# SM 32:4;O2

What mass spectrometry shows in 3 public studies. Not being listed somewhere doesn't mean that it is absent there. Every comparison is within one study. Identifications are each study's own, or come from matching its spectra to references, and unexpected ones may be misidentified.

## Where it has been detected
- left ventricle (Homo sapiens) [2 studies]
- superior frontal grey matter (Homo sapiens) [1 study]
- superior frontal white matter (Homo sapiens) [1 study]
- superior parietal grey matter (Homo sapiens) [1 study]
- superior parietal white matter (Homo sapiens) [1 study]